# WDR54, WD repeat domain 54 in Sus scrofa [A0A5K1VG87]

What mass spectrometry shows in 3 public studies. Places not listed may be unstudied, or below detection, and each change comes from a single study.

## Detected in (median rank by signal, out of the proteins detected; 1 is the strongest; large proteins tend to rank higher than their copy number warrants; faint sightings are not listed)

  pituitary gland; rank 1800 of 6400 (1 study)
  lung; rank 2600 of 6100 (1 study)
  caudate nucleus; rank 2500 of 5100 (1 study)
  cerebral cortex; rank 3000 of 4600 (1 study)